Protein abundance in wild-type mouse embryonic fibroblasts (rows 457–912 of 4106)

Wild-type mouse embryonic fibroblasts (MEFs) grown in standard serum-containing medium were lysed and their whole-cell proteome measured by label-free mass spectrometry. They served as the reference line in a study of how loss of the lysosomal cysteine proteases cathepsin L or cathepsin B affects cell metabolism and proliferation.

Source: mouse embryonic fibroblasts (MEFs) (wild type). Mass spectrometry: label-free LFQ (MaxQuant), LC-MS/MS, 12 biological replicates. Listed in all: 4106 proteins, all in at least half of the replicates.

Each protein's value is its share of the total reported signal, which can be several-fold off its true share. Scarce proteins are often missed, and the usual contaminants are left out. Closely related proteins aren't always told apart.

457. Ugp2, UTP--glucose-1-phosphate uridylyltransferase [0.044%]
458. Col5a1, Collagen alpha-1(V) chain [0.044%]
459. Mtco2, Cytochrome c oxidase subunit 2 [0.044%]
460. Rplp1, Large ribosomal subunit protein P1 [0.044%]
461. Acaa2, 3-ketoacyl-CoA thiolase, mitochondrial [0.044%]
462. Gmps, GMP synthase [glutamine-hydrolyzing] [0.044%]
463. Prpf19, Pre-mRNA-processing factor 19 [0.044%]
464. Scpep1, Retinoid-inducible serine carboxypeptidase [0.043%]
465. Cbx3, Chromobox protein homolog 3 [0.043%]
466. Npc2, NPC intracellular cholesterol transporter 2 [0.043%]
467. Capza1, F-actin-capping protein subunit alpha [0.043%]
468. Samhd1, Deoxynucleoside triphosphate triphosphohydrolase SAMHD1 [0.043%]
469. Aldh1l2, Mitochondrial 10-formyltetrahydrofolate dehydrogenase [0.043%]
470. Dctn2, Dynactin subunit 2 [0.043%]
471. Me1, NADP-dependent malic enzyme [0.043%]
472. Rpl14, Large ribosomal subunit protein eL14 [0.042%]
473. Postn, Periostin [0.042%]
474. Ehd2, EH domain-containing protein 2 [0.042%]
475. Mme, Neprilysin [0.042%]
476. Rpl22, Large ribosomal subunit protein eL22 [0.042%]
477. Ddost, Dolichyl-diphosphooligosaccharide--protein glycosyltransferase 48 kDa subunit [0.042%]
478. Psmd11, 26S proteasome non-ATPase regulatory subunit 11 [0.042%]
479. Rps28, Small ribosomal subunit protein eS28 [0.042%]
480. Arpc2, Actin-related protein 2/3 complex subunit 2 [0.042%]
481. Ddx17, Probable ATP-dependent RNA helicase DDX17 [0.042%]
482. Tars1, Threonine--tRNA ligase 1, cytoplasmic [0.042%]
483. Cox4i1, Cytochrome c oxidase subunit 4 isoform 1, mitochondrial [0.042%]
484. Cnbp, CCHC-type zinc finger nucleic acid binding protein [0.042%]
485. Etfb, Electron transfer flavoprotein subunit beta [0.042%]
486. Kif5b, Kinesin-1 heavy chain [0.042%]
487. Numa1, Nuclear mitotic apparatus protein 1 [0.041%]
488. Akr1b1, Aldo-keto reductase family 1 member B1 [0.041%]
489. Capza2, F-actin-capping protein subunit alpha-2 [0.041%]
490. Dld, Dihydrolipoyl dehydrogenase, mitochondrial [0.041%]
491. Dars1, Aspartate--tRNA ligase, cytoplasmic [0.041%]
492. Prpf8, Pre-mRNA-processing-splicing factor 8 [0.041%]
493. Psmc2, 26S proteasome regulatory subunit 7 [0.041%]
494. Acat2, Acetyl-CoA acetyltransferase, cytosolic [0.04%]
495. Pitrm1, Presequence protease, mitochondrial [0.04%]
496. Psmc1, 26S proteasome regulatory subunit 4 [0.04%]
497. Psma7, Proteasome subunit alpha type-7 [0.04%]
498. Col6a1, Collagen alpha-1(VI) chain [0.04%]
499. Caprin1, Caprin-1 [0.04%]
500. Fkbp9, Peptidyl-prolyl cis-trans isomerase FKBP9 [0.04%]
501. Pdha1, Pyruvate dehydrogenase E1 component subunit alpha, somatic form, mitochondrial [0.039%]
502. Septin9, Septin-9 [0.039%]
503. Mvp, Major vault protein [0.039%]
504. Atp5f1c, ATP synthase F(1) complex subunit gamma, mitochondrial [0.039%]
505. Phb2, Prohibitin-2 [0.039%]
506. Capg, Macrophage-capping protein [0.039%]
507. Eftud2, 116 kDa U5 small nuclear ribonucleoprotein component [0.039%]
508. Lman1, Protein ERGIC-53 [0.039%]
509. Strap, Serine-threonine kinase receptor-associated protein [0.039%]
510. Anxa7, Annexin A7 [0.039%]
511. Snrnp200, U5 small nuclear ribonucleoprotein 200 kDa helicase [0.039%]
512. Rab11b/Rab11a, Ras-related protein Rab-11B [0.039%]
513. Gsto1, Glutathione S-transferase omega-1 [0.039%]
514. Rab1a, Ras-related protein Rab-1A [0.039%]
515. Psmb6, Proteasome subunit beta type-6 [0.038%]
516. Gsr, Glutathione reductase, mitochondrial [0.038%]
517. Rcn3, Reticulocalbin-3 [0.038%]
518. Rpl18a, Large ribosomal subunit protein eL20 [0.038%]
519. Srm, Spermidine synthase [0.038%]
520. Gstm1, Glutathione S-transferase Mu 1 [0.038%]
521. Abracl, Costars family protein ABRACL [0.038%]
522. Lonp1, Lon protease homolog, mitochondrial [0.038%]
523. Eif4a3, Eukaryotic initiation factor 4A-III [0.038%]
524. Fkbp4, Peptidyl-prolyl cis-trans isomerase FKBP4 [0.038%]
525. Plod3, Multifunctional procollagen lysine hydroxylase and glycosyltransferase LH3 [0.038%]
526. Lxn, Latexin [0.038%]
527. Eif3i, Eukaryotic translation initiation factor 3 subunit I [0.037%]
528. Psma4, Proteasome subunit alpha type-4 [0.037%]
529. Nudc, Nuclear migration protein nudC [0.037%]
530. Sh3bgrl, Adapter Sh3bgrl [0.037%]
531. Srsf7, Serine/arginine-rich splicing factor 7 [0.037%]
532. Actr1a, Alpha-centractin [0.037%]
533. Xpnpep1, Xaa-Pro aminopeptidase 1 [0.037%]
534. Bcap31, B-cell receptor-associated protein 31 [0.037%]
535. Psmb5, Proteasome subunit beta type-5 [0.036%]
536. Rcc2, Protein RCC2 [0.036%]
537. Atp6v1b2, V-type proton ATPase subunit B, brain isoform [0.036%]
538. Eif3c, Eukaryotic translation initiation factor 3 subunit C [0.036%]
539. Alyref/Alyref2, THO complex subunit 4 [0.036%]
540. Akap12, A-kinase anchor protein 12 [0.036%]
541. Mthfd1l, Monofunctional C1-tetrahydrofolate synthase, mitochondrial [0.036%]
542. Rps26, Small ribosomal subunit protein eS26 [0.036%]
543. Atl3, Atlastin-3 [0.036%]
544. Plod1, Procollagen-lysine,2-oxoglutarate 5-dioxygenase 1 [0.036%]
545. Ggt7, Glutathione hydrolase 7 [0.036%]
546. Thbs1, Thrombospondin-1 [0.035%]
547. Col6a3, Collagen alpha-3(VI) chain [0.035%]
548. Cnpy2, Protein canopy homolog 2 [0.035%]
549. Mapk1, Mitogen-activated protein kinase 1 [0.035%]
550. Cad, Multifunctional protein CAD [0.035%]
551. G6pdx, Glucose-6-phosphate 1-dehydrogenase X [0.035%]
552. Atp2a2, Sarcoplasmic/endoplasmic reticulum calcium ATPase 2 [0.035%]
553. Scp2, Sterol carrier protein 2 [0.035%]
554. Uqcrc2, Cytochrome b-c1 complex subunit 2, mitochondrial [0.035%]
555. Gpd2, Glycerol-3-phosphate dehydrogenase, mitochondrial [0.035%]
556. H1-1, Histone H1.1 [0.035%]
557. Epb41l2, Band 4.1-like protein 2 [0.035%]
558. Sf3b3, Splicing factor 3B subunit 3 [0.035%]
559. Gcn1, Stalled ribosome sensor GCN1 [0.035%]
560. Ola1, Obg-like ATPase 1 [0.034%]
561. Ilk, Scaffold protein ILK [0.034%]
562. Eif3l, Eukaryotic translation initiation factor 3 subunit L [0.034%]
563. Ogdh, 2-oxoglutarate dehydrogenase complex component E1 [0.034%]
564. Hdgf, Hepatoma-derived growth factor [0.034%]
565. Lrpprc, Leucine-rich PPR motif-containing protein, mitochondrial [0.034%]
566. Col5a2, Collagen alpha-2(V) chain [0.034%]
567. Xpo1, Exportin-1 [0.034%]
568. Snrpd2, Small nuclear ribonucleoprotein Sm D2 [0.034%]
569. Tnks1bp1, 182 kDa tankyrase-1-binding protein [0.034%]
570. Upf1, Regulator of nonsense transcripts 1 [0.034%]
571. Esyt1, Extended synaptotagmin-1 [0.034%]
572. Ddx21, Nucleolar RNA helicase 2 [0.034%]
573. Hsd17b10, 3-hydroxyacyl-CoA dehydrogenase type-2 [0.034%]
574. Rrm1, Ribonucleoside-diphosphate reductase large subunit [0.034%]
575. Qars1, Glutamine--tRNA ligase [0.034%]
576. Ppp2cb, Serine/threonine-protein phosphatase 2A catalytic subunit beta isoform [0.034%]
577. Eif3f, Eukaryotic translation initiation factor 3 subunit F [0.034%]
578. Arpc3, Actin-related protein 2/3 complex subunit 3 [0.033%]
579. Nsfl1c, NSFL1 cofactor p47 [0.033%]
580. Tmpo, Lamina-associated polypeptide 2, isoforms alpha/zeta [0.033%]
581. Dnm1l, Dynamin-1-like protein [0.033%]
582. Dynll1, Dynein light chain 1, cytoplasmic [0.033%]
583. P4ha2, Prolyl 4-hydroxylase subunit alpha-2 [0.033%]
584. Nnt, NAD(P) transhydrogenase, mitochondrial [0.033%]
585. Cspg4, Chondroitin sulfate proteoglycan 4 [0.033%]
586. Sfxn3, Sideroflexin-3 [0.033%]
587. Ostf1, Osteoclast-stimulating factor 1 [0.033%]
588. Dlat, Dihydrolipoyllysine-residue acetyltransferase component of pyruvate dehydrogenase complex, mitochondrial [0.033%]
589. Ppa1, Inorganic pyrophosphatase [0.033%]
590. Prmt1, Protein arginine N-methyltransferase 1 [0.033%]
591. Dctn1, Dynactin subunit 1 [0.033%]
592. Cast, Calpastatin [0.033%]
593. Maoa, Amine oxidase [flavin-containing] A [0.033%]
594. Tbca, Tubulin-specific chaperone A [0.033%]
595. Rps10, Small ribosomal subunit protein eS10 [0.033%]
596. Etf1, Eukaryotic peptide chain release factor subunit 1 [0.033%]
597. Fh, Fumarate hydratase, mitochondrial [0.033%]
598. Pacsin2, Protein kinase C and casein kinase substrate in neurons protein 2 [0.032%]
599. Psmd13, 26S proteasome non-ATPase regulatory subunit 13 [0.032%]
600. Eif4b, Eukaryotic translation initiation factor 4B [0.032%]
601. Gnb1, Guanine nucleotide-binding protein G(I)/G(S)/G(T) subunit beta-1 [0.032%]
602. Tmed10, Transmembrane emp24 domain-containing protein 10 [0.032%]
603. Pgls, 6-phosphogluconolactonase [0.032%]
604. Rps15, Small ribosomal subunit protein uS19 [0.032%]
605. Actb, Actin, cytoplasmic 1 [0.032%]
606. Otub1, Ubiquitin thioesterase OTUB1 [0.032%]
607. Tpp2, Tripeptidyl-peptidase 2 [0.032%]
608. Grn, Progranulin [0.032%]
609. Ilf3, Interleukin enhancer-binding factor 3 [0.032%]
610. Ruvbl1, RuvB-like 1 [0.032%]
611. Cat, Catalase [0.032%]
612. Eif3e, Eukaryotic translation initiation factor 3 subunit E [0.032%]
613. Glrx3, Glutaredoxin-3 [0.032%]
614. Glg1, Golgi apparatus protein 1 [0.032%]
615. Ak1, Adenylate kinase isoenzyme 1 [0.031%]
616. Nasp, Nuclear autoantigenic sperm protein [0.031%]
617. Aacs, Acetoacetyl-CoA synthetase [0.031%]
618. Hadhb, Trifunctional enzyme subunit beta, mitochondrial [0.031%]
619. Nutf2, Nuclear transport factor 2 [0.031%]
620. Eif3d, Eukaryotic translation initiation factor 3 subunit D [0.031%]
621. Ap2a2, AP-2 complex subunit alpha-2 [0.031%]
622. Taldo1, Transaldolase [0.031%]
623. Rab2a, Ras-related protein Rab-2A [0.031%]
624. Prdx6, Peroxiredoxin-6 [0.031%]
625. Tpm3-rs7, Tropomyosin 3, related sequence 7 [0.031%]
626. Asns, Asparagine synthetase [glutamine-hydrolyzing] [0.031%]
627. Rpl36, Large ribosomal subunit protein eL36 [0.031%]
628. Hsd17b4, Peroxisomal multifunctional enzyme type 2 [0.031%]
629. Hnrnpdl, Heterogeneous nuclear ribonucleoprotein D-like [0.031%]
630. Abce1, ATP-binding cassette sub-family E member 1 [0.031%]
631. Osbpl1a, Oxysterol-binding protein-related protein 1 [0.031%]
632. Cdk1, Cyclin-dependent kinase 1 [0.031%]
633. Gart, Trifunctional purine biosynthetic protein adenosine-3 [0.031%]
634. Psma2, Proteasome subunit alpha type-2 [0.031%]
635. Rps29, Small ribosomal subunit protein uS14 [0.03%]
636. Pak2, Serine/threonine-protein kinase PAK 2 [0.03%]
637. Slc3a2, Amino acid transporter heavy chain SLC3A2 [0.03%]
638. Ezr, Ezrin [0.03%]
639. S100a10, Protein S100-A10 [0.03%]
640. Psmb1, Proteasome subunit beta type-1 [0.03%]
641. Snx2, Sorting nexin-2 [0.03%]
642. Got1, Aspartate aminotransferase, cytoplasmic [0.03%]
643. Rdx, Radixin [0.03%]
644. Supt16h, FACT complex subunit SPT16 [0.03%]
645. Arhgap1, Rho GTPase-activating protein 1 [0.03%]
646. Snx9, Sorting nexin-9 [0.03%]
647. Prkar2a, cAMP-dependent protein kinase type II-alpha regulatory subunit [0.03%]
648. FAM120A, Constitutive coactivator of PPAR-gamma-like protein 1 [0.03%]
649. Anp32b, Acidic leucine-rich nuclear phosphoprotein 32 family member B [0.03%]
650. Hp1bp3, Heterochromatin protein 1-binding protein 3 [0.03%]
651. Ctnnd1, Catenin delta-1 [0.03%]
652. Rtn4, Reticulon-4 [0.03%]
653. Sf3b1, Splicing factor 3B subunit 1 [0.03%]
654. Pcolce, Procollagen C-endopeptidase enhancer 1 [0.03%]
655. Psmb4, Proteasome subunit beta type-4 [0.03%]
656. Srsf2, Serine/arginine-rich splicing factor 2 [0.03%]
657. Ube2i, SUMO-conjugating enzyme UBC9 [0.03%]
658. Uba2, SUMO-activating enzyme subunit 2 [0.029%]
659. Twf1, Twinfilin-1 [0.029%]
660. Aimp1, Aminoacyl tRNA synthase complex-interacting multifunctional protein 1 [0.029%]
661. Gns, N-acetylglucosamine-6-sulfatase [0.029%]
662. Ak2, Adenylate kinase 2, mitochondrial [0.029%]
663. Rps24, Small ribosomal subunit protein eS24 [0.029%]
664. Sae1, SUMO-activating enzyme subunit 1 [0.029%]
665. Sec23a, Protein transport protein Sec23A [0.029%]
666. Echs1, Enoyl-CoA hydratase, mitochondrial [0.029%]
667. Csde1, Cold shock domain-containing protein E1 [0.029%]
668. Cmpk1, UMP-CMP kinase [0.029%]
669. Idh3b, Isocitrate dehydrogenase [0.029%]
670. Rbbp7, Histone-binding protein RBBP7 [0.029%]
671. Gdi1, Rab GDP dissociation inhibitor alpha [0.029%]
672. Manf, Mesencephalic astrocyte-derived neurotrophic factor [0.029%]
673. Pdlim7, PDZ and LIM domain protein 7 [0.029%]
674. Chmp4b, Charged multivesicular body protein 4b [0.029%]
675. Dpp3, Dipeptidyl peptidase 3 [0.029%]
676. Dhx15, ATP-dependent RNA helicase DHX15 [0.029%]
677. Sec13, Protein SEC13 homolog [0.029%]
678. Psmd3, 26S proteasome non-ATPase regulatory subunit 3 [0.029%]
679. Dnm2, Dynamin-2 [0.029%]
680. Eea1, Early endosome antigen 1 [0.028%]
681. Fabp4, Fatty acid-binding protein, adipocyte [0.028%]
682. Cbr1, Carbonyl reductase [NADPH] 1 [0.028%]
683. Fbl, rRNA 2'-O-methyltransferase fibrillarin [0.028%]
684. Ppic, Peptidyl-prolyl cis-trans isomerase C [0.028%]
685. Capns1, Calpain small subunit 1 [0.028%]
686. Hadh, Hydroxyacyl-coenzyme A dehydrogenase, mitochondrial [0.028%]
687. Puf60, Poly(U)-binding-splicing factor PUF60 [0.028%]
688. Cops4, COP9 signalosome complex subunit 4 [0.028%]
689. Btf3, Transcription factor BTF3 [0.028%]
690. Rps23, Small ribosomal subunit protein uS12 [0.028%]
691. Vps29, Vacuolar protein sorting-associated protein 29 [0.028%]
692. Aifm1, Apoptosis-inducing factor 1, mitochondrial [0.028%]
693. Psmd6, 26S proteasome non-ATPase regulatory subunit 6 [0.028%]
694. Rbm14, RNA-binding protein 14 [0.028%]
695. Npepps, Puromycin-sensitive aminopeptidase [0.028%]
696. Ppid, Peptidyl-prolyl cis-trans isomerase D [0.028%]
697. Rpl35, Large ribosomal subunit protein uL29 [0.028%]
698. Cope, Coatomer subunit epsilon [0.028%]
699. Eif1, Eukaryotic translation initiation factor 1 [0.028%]
700. U2af1, Splicing factor U2AF 35 kDa subunit [0.028%]
701. Lrpap1, Alpha-2-macroglobulin receptor-associated protein [0.028%]
702. Sf3b2, Splicing factor 3B subunit 2 [0.028%]
703. Myg1, MYG1 exonuclease [0.027%]
704. Rpl37a, Large ribosomal subunit protein eL43 [0.027%]
705. Apex1, DNA repair nuclease/redox regulator APEX1 [0.027%]
706. Sf1, Splicing factor 1 [0.027%]
707. Lta4h, Leukotriene A-4 hydrolase [0.027%]
708. Erh, Enhancer of rudimentary homolog [0.027%]
709. Sri, Sorcin [0.027%]
710. Cyb5a, Cytochrome b5 [0.027%]
711. Ube2v1, Ubiquitin-conjugating enzyme E2 variant 1 [0.027%]
712. Utrn, Utrophin [0.027%]
713. Igf2bp3, Insulin-like growth factor 2 mRNA-binding protein 3 [0.027%]
714. Rsu1, Ras suppressor protein 1 [0.027%]
715. Ppp1r12a, Protein phosphatase 1 regulatory subunit 12A [0.027%]
716. Rab14, Ras-related protein Rab-14 [0.027%]
717. Cacybp, Calcyclin-binding protein [0.027%]
718. Jmjd1c, Probable JmjC domain-containing histone demethylation protein 2C [0.027%]
719. Rpl29, Large ribosomal subunit protein eL29 [0.027%]
720. Igf2r, Cation-independent mannose-6-phosphate receptor [0.027%]
721. Fbln2, Fibulin-2 [0.027%]
722. Sar1a, Small COPII coat GTPase SAR1A [0.027%]
723. Ruvbl2, RuvB-like 2 [0.026%]
724. Mfge8, Lactadherin [0.026%]
725. Dnaja2, DnaJ homolog subfamily A member 2 [0.026%]
726. Psmb7, Proteasome subunit beta type-7 [0.026%]
727. Incenp, Inner centromere protein [0.026%]
728. Nop56, Nucleolar protein 56 [0.026%]
729. Chd4, Chromodomain-helicase-DNA-binding protein 4 [0.026%]
730. Hsd17b12, Very-long-chain 3-oxoacyl-CoA reductase [0.026%]
731. Ssrp1, FACT complex subunit SSRP1 [0.026%]
732. Acaa1a/Acaa1b, 3-ketoacyl-CoA thiolase A, peroxisomal [0.026%]
733. Ddah1, N(G),N(G)-dimethylarginine dimethylaminohydrolase 1 [0.026%]
734. Gba1, Lysosomal acid glucosylceramidase [0.026%]
735. Sh3gl1, Endophilin-A2 [0.026%]
736. Usp14, Ubiquitin carboxyl-terminal hydrolase 14 [0.026%]
737. Hmox1, Heme oxygenase 1 [0.026%]
738. Rpl35a, Large ribosomal subunit protein eL33 [0.026%]
739. Pcmt1, Protein-L-isoaspartate(D-aspartate) O-methyltransferase [0.026%]
740. Cox6b1, Cytochrome c oxidase subunit 6B1 [0.026%]
741. Rangap1, Ran GTPase-activating protein 1 [0.026%]
742. Fermt2, Fermitin family homolog 2 [0.026%]
743. Psmd14, 26S proteasome non-ATPase regulatory subunit 14 [0.026%]
744. Srsf6, Serine/arginine-rich splicing factor 6 [0.026%]
745. Idi1, Isopentenyl-diphosphate Delta-isomerase 1 [0.026%]
746. Ranbp2, E3 SUMO-protein ligase RanBP2 [0.026%]
747. Pdia5, Protein disulfide-isomerase A5 [0.025%]
748. Rcn2, Reticulocalbin-2 [0.025%]
749. Ctnna1, Catenin alpha-1 [0.025%]
750. Hars1, Histidine--tRNA ligase, cytoplasmic [0.025%]
751. Vwa5a, von Willebrand factor A domain-containing protein 5A [0.025%]
752. Rcn1, Reticulocalbin-1 [0.025%]
753. Arpc4, Actin-related protein 2/3 complex subunit 4 [0.025%]
754. Sf3a1, Splicing factor 3A subunit 1 [0.025%]
755. Dync1i2, Cytoplasmic dynein 1 intermediate chain 2 [0.025%]
756. Umps, Uridine 5'-monophosphate synthase [0.025%]
757. Psmd12, 26S proteasome non-ATPase regulatory subunit 12 [0.025%]
758. Impa1, Inositol monophosphatase 1 [0.025%]
759. Eif1ax, Eukaryotic translation initiation factor 1A, X-chromosomal [0.025%]
760. Nsun2, RNA cytosine C(5)-methyltransferase NSUN2 [0.025%]
761. Khdrbs1, KH domain-containing, RNA-binding, signal transduction-associated protein 1 [0.024%]
762. Ddt, D-dopachrome decarboxylase [0.024%]
763. Anxa11, Annexin A11 [0.024%]
764. Acadl, Long-chain specific acyl-CoA dehydrogenase, mitochondrial [0.024%]
765. Stmn1, Stathmin [0.024%]
766. Elob, Elongin-B [0.024%]
767. Thop1, Thimet oligopeptidase [0.024%]
768. Thrap3, Thyroid hormone receptor-associated protein 3 [0.024%]
769. Raly, RNA-binding protein Raly [0.024%]
770. Tnpo1, Transportin-1 [0.024%]
771. Nop58, Nucleolar protein 58 [0.024%]
772. Fubp1, Far upstream element-binding protein 1 [0.024%]
773. Bzw1, eIF5-mimic protein 2 [0.024%]
774. Pakap, PALM2-AKAP2 fusion protein [0.024%]
775. P3h1, Prolyl 3-hydroxylase 1 [0.024%]
776. Eif3h, Eukaryotic translation initiation factor 3 subunit H [0.024%]
777. Sun2, SUN domain-containing protein 2 [0.024%]
778. Rad23b, UV excision repair protein RAD23 homolog B [0.024%]
779. Uso1, General vesicular transport factor p115 [0.024%]
780. Hnrnpr, Heterogeneous nuclear ribonucleoprotein Q [0.024%]
781. Vps26a, Vacuolar protein sorting-associated protein 26A [0.024%]
782. Ubap2l, Ubiquitin-associated protein 2-like [0.024%]
783. Dbnl, Drebrin-like protein [0.024%]
784. Snu13, NHP2-like protein 1 [0.023%]
785. Prdx3, Thioredoxin-dependent peroxide reductase, mitochondrial [0.023%]
786. Adh5, Alcohol dehydrogenase class-3 [0.023%]
787. Colgalt1, Procollagen galactosyltransferase 1 [0.023%]
788. U2af2, Splicing factor U2AF 65 kDa subunit [0.023%]
789. Sdhb, Succinate dehydrogenase [ubiquinone] iron-sulfur subunit, mitochondrial [0.023%]
790. Sumo2, Small ubiquitin-related modifier 2 [0.023%]
791. Napa, Alpha-soluble NSF attachment protein [0.023%]
792. Fmr1, Fragile X messenger ribonucleoprotein 1 [0.023%]
793. Glo1, Lactoylglutathione lyase [0.023%]
794. Pygb, Glycogen phosphorylase, brain form [0.023%]
795. Smc1a, Structural maintenance of chromosomes protein 1A [0.023%]
796. Cav1, Caveolin-1 [0.023%]
797. Myl9, Myosin regulatory light polypeptide 9 [0.023%]
798. Arf4, ADP-ribosylation factor 4 [0.023%]
799. H3-3a/H3-5, Histone H3.3 [0.023%]
800. Reep5, Receptor expression-enhancing protein [0.023%]
801. Tra2b, Transformer-2 protein homolog beta [0.023%]
802. Pfas, Phosphoribosylformylglycinamidine synthase [0.023%]
803. Atp5f1d, ATP synthase F(1) complex subunit delta, mitochondrial [0.023%]
804. Pafah1b1, Platelet-activating factor acetylhydrolase IB subunit beta [0.023%]
805. Comt, Catechol O-methyltransferase [0.023%]
806. Macroh2a1, Core histone macro-H2A.1 [0.023%]
807. Pdgfrb, Platelet-derived growth factor receptor beta [0.023%]
808. Dnaja1, DnaJ homolog subfamily A member 1 [0.022%]
809. Rap1b, Ras-related protein Rap-1b [0.022%]
810. Uqcrb, Cytochrome b-c1 complex subunit 7 [0.022%]
811. H3c1, Histone H3.1 [0.022%]
812. Fubp3, Far upstream element (FUSE) binding protein 3 [0.022%]
813. Ddx39b, Spliceosome RNA helicase Ddx39b [0.022%]
814. Banf1, Barrier-to-autointegration factor [0.022%]
815. Eif2s2, Eukaryotic translation initiation factor 2 subunit 2 [0.022%]
816. Pgrmc1, Membrane-associated progesterone receptor component 1 [0.022%]
817. Sucla2, Succinate--CoA ligase [ADP-forming] subunit beta, mitochondrial [0.022%]
818. Pcyox1, Prenylcysteine oxidase 1 [0.022%]
819. Rpl34, Large ribosomal subunit protein eL34 [0.022%]
820. Bub3, Mitotic checkpoint protein BUB3 [0.022%]
821. Pafah1b2, Platelet-activating factor acetylhydrolase IB subunit alpha2 [0.022%]
822. Col6a2, Collagen alpha-2(VI) chain [0.022%]
823. Hexa, Beta-hexosaminidase subunit alpha [0.022%]
824. Tmod3, Tropomodulin-3 [0.022%]
825. Fhl3, Four and a half LIM domains protein 3 [0.022%]
826. Basp1, Brain acid soluble protein 1 [0.022%]
827. Cbx5, Chromobox protein homolog 5 [0.022%]
828. Srrm2, Serine/arginine repetitive matrix protein 2 [0.022%]
829. Mars1, Methionine--tRNA ligase, cytoplasmic [0.022%]
830. Edc4, Enhancer of mRNA-decapping protein 4 [0.022%]
831. Itpa, Inosine triphosphate pyrophosphatase [0.022%]
832. Psmb3, Proteasome subunit beta type-3 [0.022%]
833. Api5, Apoptosis inhibitor 5 [0.022%]
834. Septin5, Septin-5 [0.022%]
835. Cdc37, Hsp90 co-chaperone Cdc37 [0.022%]
836. Vapa, Vesicle-associated membrane protein-associated protein A [0.021%]
837. Aco1, Cytoplasmic aconitate hydratase [0.021%]
838. Smc3, Structural maintenance of chromosomes protein 3 [0.021%]
839. Itga5, Integrin alpha-5 [0.021%]
840. Hnrnph2, Heterogeneous nuclear ribonucleoprotein H2 [0.021%]
841. Txndc12, Thioredoxin domain-containing protein 12 [0.021%]
842. Szrd1, SUZ RNA-binding domain-containing [0.021%]
843. Smarca5, SWI/SNF-related matrix-associated actin-dependent regulator of chromatin subfamily A member 5 [0.021%]
844. Dazap1, DAZ-associated protein 1 [0.021%]
845. Sparc, SPARC [0.021%]
846. Sarnp, SAP domain-containing ribonucleoprotein [0.021%]
847. Snrpb/Snrpn, Small nuclear ribonucleoprotein-associated protein B [0.021%]
848. Tpd52l2, Tumor protein D54 [0.021%]
849. Cd63, CD63 antigen [0.021%]
850. Ddx6, Probable ATP-dependent RNA helicase DDX6 [0.021%]
851. Hdac1, Histone deacetylase 1 [0.021%]
852. Sod2, Superoxide dismutase [Mn], mitochondrial [0.021%]
853. Camk2d, Calcium/calmodulin-dependent protein kinase type II subunit delta [0.021%]
854. Igf2bp2, Insulin-like growth factor 2 mRNA-binding protein 2 [0.021%]
855. Eif3m, Eukaryotic translation initiation factor 3 subunit M [0.021%]
856. Suclg1, Succinate--CoA ligase [ADP/GDP-forming] subunit alpha, mitochondrial [0.021%]
857. Txnrd1, Thioredoxin reductase 1, cytoplasmic [0.021%]
858. Sh3bgrl3, SH3 domain-binding glutamic acid-rich-like protein 3 [0.021%]
859. Cox6c, Cytochrome c oxidase subunit 6C [0.021%]
860. Hnrnpll, Heterogeneous nuclear ribonucleoprotein L-like [0.021%]
861. Sec24d, SEC24 homolog D, COPII coat complex component [0.021%]
862. Por, NADPH--cytochrome P450 reductase [0.02%]
863. Eif5, Eukaryotic translation initiation factor 5 [0.02%]
864. Tmed9, Transmembrane emp24 domain-containing protein 9 [0.02%]
865. Rai14, Ankycorbin [0.02%]
866. Psmd7, 26S proteasome non-ATPase regulatory subunit 7 [0.02%]
867. Hprt1, Hypoxanthine-guanine phosphoribosyltransferase [0.02%]
868. Cd44, CD44 antigen [0.02%]
869. Nup93, Nuclear pore complex protein Nup93 [0.02%]
870. Crtap, Cartilage-associated protein [0.02%]
871. Eif3g, Eukaryotic translation initiation factor 3 subunit G [0.02%]
872. Rbm39, RNA-binding protein 39 [0.02%]
873. Snrpd3, Small nuclear ribonucleoprotein Sm D3 [0.02%]
874. Dync1li1, Cytoplasmic dynein 1 light intermediate chain 1 [0.02%]
875. Hebp1, Heme-binding protein 1 [0.02%]
876. Snx12, Sorting nexin-12 [0.02%]
877. Rab6a/Rab6b, Ras-related protein Rab-6A [0.02%]
878. Ipo9, Importin-9 [0.02%]
879. Plbd2, Putative phospholipase B-like 2 [0.02%]
880. Dnmt1, DNA (cytosine-5)-methyltransferase 1 [0.02%]
881. Gng12, Guanine nucleotide-binding protein G(I)/G(S)/G(O) subunit gamma-12 [0.02%]
882. Sephs1, Selenide, water dikinase 1 [0.02%]
883. Lsm7, U6 snRNA-associated Sm-like protein LSm7 [0.019%]
884. Cbr3, Carbonyl reductase [NADPH] 3 [0.019%]
885. Luc7l2, Putative RNA-binding protein Luc7-like 2 [0.019%]
886. Itgav, Integrin alpha-V [0.019%]
887. Eif6, Eukaryotic translation initiation factor 6 [0.019%]
888. Plxnb2, Plexin-B2 [0.019%]
889. Lman2, Vesicular integral-membrane protein VIP36 [0.019%]
890. Ilf2, Interleukin enhancer-binding factor 2 [0.019%]
891. Cdk4, Cyclin-dependent kinase 4 [0.019%]
892. Lims1, LIM and senescent cell antigen-like-containing domain protein 1 [0.019%]
893. Fam114a1, Protein Noxp20 [0.019%]
894. Trap1, Heat shock protein 75 kDa, mitochondrial [0.019%]
895. RTRAF, RNA transcription, translation and transport factor protein [0.019%]
896. Fhl2, Four and a half LIM domains protein 2 [0.019%]
897. C1qbp, Complement component 1 Q subcomponent-binding protein, mitochondrial [0.019%]
898. Prkar1a, cAMP-dependent protein kinase type I-alpha regulatory subunit [0.019%]
899. Mmp14, Matrix metalloproteinase-14 [0.019%]
900. Psip1, PC4 and SFRS1-interacting protein [0.019%]
901. Fen1, Flap endonuclease 1 [0.019%]
902. Aprt, Adenine phosphoribosyltransferase [0.019%]
903. Cpne3, Copine-3 [0.019%]
904. Eif2a, Eukaryotic translation initiation factor 2A [0.019%]
905. Pdap1, 28 kDa heat- and acid-stable phosphoprotein [0.019%]
906. Nans, N-acetylneuraminate-9-phosphate synthase [0.019%]
907. Ndufv1, NADH dehydrogenase [ubiquinone] flavoprotein 1, mitochondrial [0.019%]
908. Adsl, Adenylosuccinate lyase [0.019%]
909. Pcx, Pyruvate carboxylase [0.019%]
910. Ddah2, Putative hydrolase DDAH2 [0.018%]
911. Smc2, Structural maintenance of chromosomes protein 2 [0.018%]
912. Tpp1, Tripeptidyl-peptidase 1 [0.018%]